**Schizosaccharomyces pombe Glutamine synthetase (gln1)**

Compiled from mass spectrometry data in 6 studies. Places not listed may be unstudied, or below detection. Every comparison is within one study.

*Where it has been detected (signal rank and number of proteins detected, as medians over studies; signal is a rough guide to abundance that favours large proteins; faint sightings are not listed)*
* cultured cells: rank 130 of 1800 (4 studies, 120 to 310)

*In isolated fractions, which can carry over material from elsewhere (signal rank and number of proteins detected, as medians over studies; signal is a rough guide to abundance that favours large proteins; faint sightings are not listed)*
* cultured cells, culture medium: rank 330 of 2800 (1 study)

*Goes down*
* phosphate-free medium for 24 h vs before starvation — Schizosaccharomyces pombe whole-cell lysates — 1.5x